Nuclear mRNA export protein SAC3 (SAC3) in Saccharomyces cerevisiae

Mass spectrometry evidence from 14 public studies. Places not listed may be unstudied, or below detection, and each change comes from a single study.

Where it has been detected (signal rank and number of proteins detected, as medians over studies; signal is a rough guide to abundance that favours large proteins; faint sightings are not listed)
  cultured cells | #2200 of 3900 (10 studies, middle half 1600 to 2500)

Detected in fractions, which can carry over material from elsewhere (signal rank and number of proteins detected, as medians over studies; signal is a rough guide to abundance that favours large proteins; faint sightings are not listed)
  cultured cells, chromatin | #750 of 4600 (1 study)

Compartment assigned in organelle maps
  nucleus | yeast cells

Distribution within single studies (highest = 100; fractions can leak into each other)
  fractions of cultured cells: 6,000 g pellet 100, 3,000 g pellet 46, 1,000 g pellet 23, 12,000 g pellet 10, down to 24,000 g pellet 1

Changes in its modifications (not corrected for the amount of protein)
  S1101 phosphorylation (P46674): Saccharomyces cerevisiae wild-type cells grown in synthetic dextrose complete medium; nitrogen starvation vs exponential growth, wild type: 2.1× lower (n=6)
  S1181 phosphorylation (P46674): Saccharomyces cerevisiae cells grown in SD medium; heat shock vs exponential growth, both untreated: 12× lower (n=3)
  S1242 phosphorylation (P46674): Saccharomyces cerevisiae wild-type cells grown in synthetic dextrose complete medium; nitrogen starvation vs exponential growth, wild type: 2.3× lower (n=6)
  S1293 phosphorylation (P46674): Saccharomyces cerevisiae cells grown in synthetic dextrose complete medium; rim15 deletion vs wild type, both treated with rapamycin for 1 h: 4× lower (n=3)
  S1293 phosphorylation (P46674): Saccharomyces cerevisiae cells grown in synthetic dextrose complete medium; rapamycin for 1 h vs untreated, in npr1 deletion cells: 1.6× higher (n=3)
  S4 phosphorylation (P46674): Saccharomyces cerevisiae wild-type cells grown in synthetic dextrose complete medium; nitrogen starvation vs exponential growth, wild type: 1.5× lower (n=6)
  S600 phosphorylation (P46674): Saccharomyces cerevisiae BY4741 cells; starvation vs exponential growth: 6.4× lower (n=2)
  T655 phosphorylation (P46674): Saccharomyces cerevisiae wild-type cells grown in synthetic dextrose complete medium; nitrogen starvation vs exponential growth, wild type: 1.5× lower (n=6)